**4-coumarate--CoA ligase (LOC123132517) in Triticum aestivum**

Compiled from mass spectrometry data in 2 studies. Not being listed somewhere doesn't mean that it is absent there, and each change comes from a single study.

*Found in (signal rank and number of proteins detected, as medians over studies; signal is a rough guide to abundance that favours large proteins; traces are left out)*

- root | rank 360 of 6100 (1 study)
- leaf | rank 2000 of 4100 (1 study)

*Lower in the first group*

- drought (20% PEG-6000, 8 days) vs control — leaves of hydroponically grown wheat seedlings (cultivar Leningradskaya 6) — 1.4× (n=3)